Fam185a (Protein FAM185A), Mus musculus [Q7TPD2]

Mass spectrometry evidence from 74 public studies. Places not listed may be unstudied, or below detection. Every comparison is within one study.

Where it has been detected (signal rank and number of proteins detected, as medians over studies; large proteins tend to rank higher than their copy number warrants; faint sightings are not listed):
* cardiomyocytes	rank 2300 of 5800 (2 studies, 1700 to 2900)
* Purkinje cells	rank 1600 of 2600 (1 study)
* colon	rank 3000 of 8800 (1 study)
* mIMCD3 cells	rank 2600 of 5400 (1 study)
* heart left ventricle	rank 2800 of 5100 (2 studies, 2700 to 2800)
* hepatoma cells	rank 3700 of 8600 (1 study)
* MIN6 cells	rank 3700 of 8300 (1 study)
* hippocampus	rank 3100 of 5500 (3 studies, 2400 to 4300)
* thalamus	rank 4100 of 8800 (1 study)
* kidney medullary cells	rank 2900 of 4200 (1 study)
* heart	rank 3200 of 4900 (8 studies, middle half 3000 to 3600)
* right ventricle	rank 3200 of 4900 (2 studies, 2900 to 3500)
* astrocytes	rank 3800 of 6800 (2 studies, 3500 to 4100)
* MH22a cells	rank 3700 of 6300 (1 study)
* CD8+ T cells	rank 4300 of 7900 (1 study)
* cerebral cortex	rank 4000 of 6700 (4 studies, 3900 to 4200)
* B cells	rank 4300 of 7500 (1 study)
* brain	rank 4200 of 7100 (8 studies, middle half 4100 to 4300)
* ML-1 cells	rank 4200 of 7000 (1 study)
* liver	rank 4100 of 6500 (3 studies, 3800 to 4600)
* IMG microglial cells	rank 4600 of 7700 (2 studies, 3800 to 5300)
* kidney	rank 4500 of 7300 (4 studies, 3500 to 7300)
* pancreatic cancer cells	rank 4700 of 7100 (1 study)
* kidney tubules	rank 4600 of 6600 (1 study)
* fibroblasts	rank 5300 of 7900 (1 study)
* striatum	rank 5700 of 8300 (2 studies, 5300 to 6100)
* primary neurons	rank 6400 of 9200 (1 study)

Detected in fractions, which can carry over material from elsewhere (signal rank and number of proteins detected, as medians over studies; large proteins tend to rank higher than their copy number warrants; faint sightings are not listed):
* heart, mitochondria	rank 810 of 3000 (1 study)

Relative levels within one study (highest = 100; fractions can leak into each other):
* fractions of 4T1 cells: blebbisomes 100, 2800 g pellet 20, motile vesicles 15, small extracellular vesicles 10, down to large extracellular vesicles 10

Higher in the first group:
* B cells purified from lymph nodes of adult C57BL/6 mice; anti-CD40 + IL-4 (40 h) vs naive: quantified only in CD40 + IL-4 (n=3)
* B cells purified from lymph nodes of adult C57BL/6 mice; anti-IgM (40 h) vs naive: quantified only in IgM (n=3)
* B cells purified from lymph nodes of adult C57BL/6 mice; anti-IgM + anti-CD40 (40 h) vs naive: quantified only in IgM + CD40 (n=3)
* B cells purified from lymph nodes of adult C57BL/6 mice; anti-IgM + anti-CD40 + IL-4 (40 h) vs naive: quantified only in IgM + CD40 + IL-4 (n=3)
* B cells purified from lymph nodes of adult C57BL/6 mice; anti-IgM + IL-4 (40 h) vs naive: quantified only in IgM + IL-4 (n=3)
* brain of C57BL/6J mice; 4 weeks vs 1 week of age: 1.8x (n=9)
* interscapular brown adipose tissue of mice; high-fat diet vs normal chow diet: 1.4x (n=4)
* primary CD4+ T cells from mice transduced with an empty vector; CD3/CD28 activation for 48 h vs non-stimulated, empty vector: 2.1x (n=4)
* CD8+ T cells from wild-type mice; CD3/CD28 stimulation for 48 h vs not stimulated, Foxk1 knockout: 6x (n=4)
* EpCAM+ colonic epithelial cells sorted from distal colon of C57BL/6 mice; CRM12 C. rodentium-attached cells (6 dpi) vs uninfected: 1.5x (n=3)
* mouse embryonic fibroblasts and early iPSC colonies during reprogramming with Yamanaka factors; CYLD-deficient vs wild-type, day 3 of reprogramming: 1.6x (n=3)
* mouse embryonic fibroblasts and early iPSC colonies during reprogramming with Yamanaka factors; day 3 vs day 0 of reprogramming, CYLD-deficient: 1.6x (n=3)
* mouse embryonic stem cells (E14TG2a) differentiated towards epiblast-like cells; 48 h of epiblast-like cell induction vs untreated: 2x (n=4)
* mouse embryonic stem cells (E14TG2a) differentiated towards epiblast-like cells; 72 h of epiblast-like cell induction vs untreated: 1.8x (n=4)
* gastrocnemius muscle of adult male mice; muscle-specific Taz knockout vs wild type, both on high-fat control diet: 2.1x (n=5)
* gastrocnemius muscle of adult male mice; muscle-specific Taz knockout vs wild type, both on high-fat diet with fish oil: 2.5x (n=4)
* heart tissue of mice; heterozygous Chchd10 mutant knock-in vs wild type: 1.5x (n=4)
* Percoll-purified mitochondria from hearts of mice; Polrmt knockout vs control: 1.6x (n=9)
* kidney of C57BL/6J mice; 4 weeks vs 1 week of age: 2.3x (n=10)
* liver of male C57BL/6 mice; CCl4 vs olive oil control: 1.5x (n=3)
* liver of mice; liver-specific Lonp1 knockout vs wild type: 5.8x (n=3)
* liver of adult male C57BL/6J mice; Lrrc58 knockdown vs scramble shRNA: 1.3x (n=7)
* oocytes isolated from mouse ovaries; postnatal day 5 vs day 2: 2.8x (n=6)
* YFP-high sorted Purkinje neurons of mice; Mfn2 knockout vs control, at 8 weeks: 3.2x (n=3)
* sorted male germ cells from mouse testis; round spermatids vs late diplotene spermatocytes: 2x (n=3)
* subcutaneous white adipose tissue of male C57BL/6J mice; cold (5 °C) vs thermoneutral (30 °C), 3 weeks: 2.5x (n=5)

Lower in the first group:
* membrane fraction of bone marrow cells from INR leukemic mice co-cultured with bone marrow endothelial cells; Compound 27 Elovl1 inhibitor (7 days) vs vehicle: 2.3x (n=3)
* EpCAM+ colonic epithelial cells sorted from distal colon of C57BL/6 mice; C. rodentium-attached vs non-attached cells, wild-type infection at 6 dpi: 1.5x (n=3)
* EpCAM+ colonic epithelial cells sorted from distal colon of C57BL/6 mice; C. rodentium-attached vs non-attached cells, CRM12 infection at 6 dpi: 1.4x (n=3)
* ZFP143-FKBP knock-in E14 mouse embryonic stem cells; dTAG-V1 (24 h) vs DMSO: 2.7x (n=4)
* Percoll-purified mitochondria from hearts of mice; Mterf4 knockout vs control: 1.6x (n=4)
* immortalized adult-derived mouse microglial (IMG) cells; LPS (24 h) vs untreated, in wild type cells: 1.7x (n=3)
* liver of male C57BL/6 mice; NPLC0393 vs no NPLC0393, both with CCl4: 1.4x (n=3)
* mouse MIN6 pancreatic beta-cells; Tmed6 knockdown vs control: 1.5x (n=4)
* oocytes isolated from mouse ovaries; postnatal day 15 vs day 10: quantified only in P10 (n=6)
* right ventricle of mice; Pkp2 conditional knockout vs control: 1.3x (n=5)
* right ventricle of adult mice; high-fat diet, L-NAME and chronic hypoxia vs standard chow diet: 1.9x (n=4)

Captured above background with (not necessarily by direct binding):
* immunoprecipitates from mouse hippocampus extract; anti-α5 IP vs anti-Gria2/3 control IP: quantified only in Hc α5 IP (n=4)

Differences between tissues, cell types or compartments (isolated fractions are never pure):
* Mus musculus; dorsal spinal cord vs dorsal root ganglia: 2.3x higher (n=6)